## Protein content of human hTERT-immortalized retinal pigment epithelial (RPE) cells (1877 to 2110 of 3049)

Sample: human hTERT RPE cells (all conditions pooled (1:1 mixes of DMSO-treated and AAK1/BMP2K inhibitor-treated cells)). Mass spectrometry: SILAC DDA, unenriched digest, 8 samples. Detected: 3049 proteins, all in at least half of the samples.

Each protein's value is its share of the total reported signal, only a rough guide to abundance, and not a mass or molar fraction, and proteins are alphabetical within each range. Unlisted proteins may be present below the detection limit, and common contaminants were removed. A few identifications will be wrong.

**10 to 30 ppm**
Gene name	Description
ABCF3	ATP-binding cassette sub-family F member 3
ABHD14B	Putative protein-lysine deacylase ABHD14B
ABI1	Abl interactor 1
ACAD9	Complex I assembly factor ACAD9, mitochondrial
ACADM	Medium-chain specific acyl-CoA dehydrogenase, mitochondrial
ACSL3	Fatty acid CoA ligase Acsl3
ACY1	Aminoacylase-1
ADAM9	Disintegrin and metalloproteinase domain-containing protein 9
ADISSP	Adipose-secreted signaling protein
AK3	GTP:AMP phosphotransferase AK3, mitochondrial
AKAP8	A-kinase anchor protein 8
AKT1S1	Proline-rich AKT1 substrate 1
ANKFY1	Rabankyrin-5
ANXA3	Annexin A3
APOBEC3B	DNA dC->dU-editing enzyme APOBEC-3B
ARFGAP2	ADP-ribosylation factor GTPase-activating protein 2
ARHGAP29	Rho GTPase-activating protein 29
ARL2BP	ADP-ribosylation factor-like protein 2-binding protein
ARL6IP4	ADP-ribosylation factor-like protein 6-interacting protein 4
ARMT1	Damage-control phosphatase ARMT1
ATP5F1EP2	ATP synthase subunit epsilon-like protein, mitochondrial
ATP5MK	ATP synthase F(0) complex subunit k, mitochondrial
BCL2L13	Bcl-2-like protein 13
BLM	RecQ-like DNA helicase BLM
BMS1	Ribosome biogenesis protein BMS1 homolog
CARS2	Probable cysteine--tRNA ligase, mitochondrial
CCDC124	Coiled-coil domain-containing protein 124
CD109	CD109 antigen
CDC42EP3	Cdc42 effector protein 3
CHERP	Calcium homeostasis endoplasmic reticulum protein
CHMP1A	Charged multivesicular body protein 1a
CHMP4A	Charged multivesicular body protein 4a
CHMP7	Charged multivesicular body protein 7
CHTOP	Chromatin target of PRMT1 protein
CIAO1	Probable cytosolic iron-sulfur protein assembly protein CIAO1
CLEC16A	Protein CLEC16A
COASY	Bifunctional coenzyme A synthase
COMMD4	COMM domain-containing protein 4
COPS7B	COP9 signalosome complex subunit 7b
COX20	Cytochrome c oxidase assembly protein COX20, mitochondrial
COX7A2	Cytochrome c oxidase subunit 7A2, mitochondrial
CSNK1A1	Casein kinase I isoform alpha
CSPG4	Chondroitin sulfate proteoglycan 4
DAG1	Dystroglycan 1
DCK	Deoxycytidine kinase
DCUN1D1	DCN1-like protein 1
DCXR	L-xylulose reductase
DDX47	Probable ATP-dependent RNA helicase DDX47
DDX50	ATP-dependent RNA helicase DDX50
DHX36	ATP-dependent DNA/RNA helicase DHX36
DHX38	Pre-mRNA-splicing factor ATP-dependent RNA helicase PRP16
DLG1	Disks large homolog 1
DNAJA3	DnaJ homolog subfamily A member 3, mitochondrial
DNAJC10	DnaJ homolog subfamily C member 10
DNAJC9	DnaJ homolog subfamily C member 9
DPP9	Dipeptidyl peptidase 9
DRG2	Developmentally-regulated GTP-binding protein 2
DUSP3	Dual specificity protein phosphatase 3
EFL1	Elongation factor-like GTPase 1
EIF2B2	Translation initiation factor eIF2B subunit beta
ELP1	Elongator complex protein 1
EPHX1	Epoxide hydrolase 1
ERGIC1	Endoplasmic reticulum-Golgi intermediate compartment protein 1
EXOSC2	Exosome complex component RRP4
EXOSC4	Exosome complex component RRP41
FAHD1	Oxaloacetate tautomerase FAHD1, mitochondrial
FAHD2A	Oxaloacetate tautomerase FAHD2A, mitochondrial
FANCI	Fanconi anemia group I protein
FBLIM1	Filamin-binding LIM protein 1
FOSL1	Fos-related antigen 1
GABARAPL2	Gamma-aminobutyric acid receptor-associated protein-like 2
GAMT	Guanidinoacetate N-methyltransferase
GBP1	Guanylate-binding protein 1
GGCT	Gamma-glutamylcyclotransferase
GNL1	Guanine nucleotide-binding protein-like 1
GOLT1B	Vesicle transport protein GOT1B
GSDME	Gasdermin-E
GTF2F2	General transcription factor IIF subunit 2
H1-2	Histone H1.2
HMBS	Porphobilinogen deaminase
HMGN1	Non-histone chromosomal protein HMG-14
HNRNPLL	Heterogeneous nuclear ribonucleoprotein L-like
HSPA4L	Heat shock 70 kDa protein 4L
HTRA1	Serine protease HTRA1
IFT25	Intraflagellar transport protein 25 homolog
IKBKG	NF-kappa-B essential modulator
IPO8	Importin-8
IRF2BPL	Probable E3 ubiquitin-protein ligase IRF2BPL
IRGQ	Immunity-related GTPase family Q protein
IST1	IST1 homolog
KDELR2	ER lumen protein-retaining receptor 2
KGD4	Alpha-ketoglutarate dehydrogenase component 4
KIF21A	Kinesin-like protein KIF21A
KIF2A	Kinesin-like protein KIF2A
KRAS	GTPase KRas
LAMTOR1	Ragulator complex protein LAMTOR1
LARP4	La-related protein 4
LBR	Delta(14)-sterol reductase LBR
LOXL2	Lysyl oxidase homolog 2
LRBA	Lipopolysaccharide-responsive and beige-like anchor protein
LRRC40	Leucine-rich repeat-containing protein 40
LSM14A	Protein LSM14 homolog A
LSM6	U6 snRNA-associated Sm-like protein LSm6
LSM7	U6 snRNA-associated Sm-like protein LSm7
LZIC	Protein LZIC
MAPK14	Mitogen-activated protein kinase 14
ME1	NADP-dependent malic enzyme
MGST3	Glutathione S-transferase 3, mitochondrial
MLEC	Malectin
MOB1A	MOB kinase activator 1A
MRE11	Double-strand break repair protein MRE11
MRPL17	Large ribosomal subunit protein bL17m
MRPL39	Large ribosomal subunit protein mL39
MRPL47	Large ribosomal subunit protein uL29m
MRPS2	Small ribosomal subunit protein uS2m
MRPS23	Small ribosomal subunit protein mS23
MRPS35	Small ribosomal subunit protein mS35
MZT2B	Mitotic-spindle organizing protein 2B
NAF1	H/ACA ribonucleoprotein complex non-core subunit NAF1
NDUFB10	NADH dehydrogenase [ubiquinone] 1 beta subcomplex subunit 10
NDUFS4	NADH dehydrogenase [ubiquinone] iron-sulfur protein 4, mitochondrial
NDUFS6	NADH dehydrogenase [ubiquinone] iron-sulfur protein 6, mitochondrial
NDUFS8	NADH dehydrogenase [ubiquinone] iron-sulfur protein 8, mitochondrial
NELFA	Negative elongation factor A
NF1	Neurofibromin
NFKB2	Nuclear factor NF-kappa-B p100 subunit
NHP2	H/ACA ribonucleoprotein complex subunit 2
NIP7	60S ribosome subunit biogenesis protein NIP7 homolog
NOL11	Nucleolar protein 11
NT5DC3	5'-nucleotidase domain-containing protein 3
NTMT1	N-terminal Xaa-Pro-Lys N-methyltransferase 1
NUDT4	Diphosphoinositol polyphosphate phosphohydrolase 2
NUP107	Nuclear pore complex protein Nup107
OGT	UDP-N-acetylglucosamine--peptide N-acetylglucosaminyltransferase 110 kDa subunit
OPTN	Optineurin
OSBP	Oxysterol-binding protein 1
PATJ	InaD-like protein
PBRM1	Protein polybromo-1
PCID2	PCI domain-containing protein 2
PCYOX1	Prenylcysteine oxidase 1
PDS5A	Sister chromatid cohesion protein PDS5 homolog A
PDS5B	Sister chromatid cohesion protein PDS5 homolog B
PELO	Protein pelota homolog
PGAM5	Serine/threonine-protein phosphatase PGAM5, mitochondrial
PGRMC1	Membrane-associated progesterone receptor component 1
PIN4	Peptidyl-prolyl cis-trans isomerase NIMA-interacting 4
PITHD1	PITH domain-containing protein 1
PLEKHA6	Pleckstrin homology domain-containing family A member 6
PLPBP	Pyridoxal phosphate homeostasis protein
PMM2	Phosphomannomutase 2
PMVK	Phosphomevalonate kinase
POLA2	DNA polymerase alpha subunit B
POLDIP3	Polymerase delta-interacting protein 3
POLR2A	DNA-directed RNA polymerase II subunit RPB1
POLR2L	DNA-directed RNA polymerases I, II, and III subunit RPABC5
PPCS	Phosphopantothenate--cysteine ligase
PPIL3	Peptidyl-prolyl cis-trans isomerase-like 3
PPP1R8	Nuclear inhibitor of protein phosphatase 1
PPP2R5C	Serine/threonine-protein phosphatase 2A 56 kDa regulatory subunit gamma isoform
PPP3R1	Calcineurin subunit B type 1
PPP6C	Serine/threonine-protein phosphatase 6 catalytic subunit
PPT1	Palmitoyl-protein thioesterase 1
PRKCA	Protein kinase C alpha type
PRPS2	Ribose-phosphate pyrophosphokinase 2
PRPSAP1	Phosphoribosyl pyrophosphate synthase-associated protein 1
PSMB8	Proteasome subunit beta type-8
PTP4A2	Protein tyrosine phosphatase type IVA 2
PTPN1	Tyrosine-protein phosphatase non-receptor type 1
PUM3	Pumilio homolog 3
PURB	Transcriptional regulator protein Pur-beta
PWP1	Periodic tryptophan protein 1 homolog
PYCR3	Pyrroline-5-carboxylate reductase 3
QDPR	Dihydropteridine reductase
RAB11FIP5	Rab11 family-interacting protein 5
RAB34	Ras-related protein Rab-34
RAB8A	Ras-related protein Rab-8A
RAD21	Double-strand-break repair protein rad21 homolog
RBM23	Probable RNA-binding protein 23
RER1	Protein RER1
RFC4	Replication factor C subunit 4
RIN1	Ras and Rab interactor 1
RMDN3	Regulator of microtubule dynamics protein 3
RPP30	Ribonuclease P protein subunit p30
RRAGC	Ras-related GTP-binding protein C
RRP9	U3 small nucleolar RNA-interacting protein 2
RTCA	RNA 3'-terminal phosphate cyclase
SEC24A	Protein transport protein Sec24A
SEC24B	Protein transport protein Sec24B
SH3GLB2	Endophilin-B2
SH3KBP1	SH3 domain-containing kinase-binding protein 1
SHC1	SHC-transforming protein 1
SLC25A22	Mitochondrial glutamate carrier 1
SMAP	Small acidic protein
SMARCA5	SWI/SNF-related matrix-associated actin-dependent regulator of chromatin subfamily A member 5
SNAPIN	SNARE-associated protein Snapin
SNW1	SNW domain-containing protein 1
SNX12	Sorting nexin-12
SORBS3	Vinexin
SPCS2	Signal peptidase complex subunit 2
SPECC1L	Cytospin-A
SRSF5	Serine/arginine-rich splicing factor 5
TACO1	Translational activator of cytochrome c oxidase 1
TANK	TRAF family member-associated NF-kappa-B activator
TBC1D8B	TBC1 domain family member 8B
TIMM50	Mitochondrial import inner membrane translocase subunit TIM50
TK1	Thymidine kinase, cytosolic
TOM1	Target of Myb1 membrane trafficking protein
TOR1A	Torsin-1A
TOR1AIP1	Torsin-1A-interacting protein 1
TRIO	Triple functional domain protein
TRIP12	E3 ubiquitin-protein ligase TRIP12
TRIR	Telomerase RNA component interacting RNase
TTC1	Tetratricopeptide repeat protein 1
TUBGCP2	Gamma-tubulin complex component 2
TXN2	Thioredoxin, mitochondrial
U2SURP	U2 snRNP-associated SURP motif-containing protein
UBE2C	Ubiquitin-conjugating enzyme E2 C
UBFD1	Ubiquitin domain-containing protein UBFD1
UQCR10	Cytochrome b-c1 complex subunit 9
URM1	Ubiquitin-related modifier 1
VAC14	Protein VAC14 homolog
VAPB	Vesicle-associated membrane protein-associated protein B/C
VRK1	Serine/threonine-protein kinase VRK1
WASF2	Actin-binding protein WASF2
WASHC4	WASH complex subunit 4
WDR3	WD repeat-containing protein 3
WDR36	WD repeat-containing protein 36
YTHDF3	YTH domain-containing family protein 3
ZCCHC8	Zinc finger CCHC domain-containing protein 8
ZFP36L1	mRNA decay activator protein ZFP36L1
ZFR	Zinc finger RNA-binding protein
ZNF326	DBIRD complex subunit ZNF326
ZNRD2	Protein ZNRD2
ZW10	Centromere/kinetochore protein zw10 homolog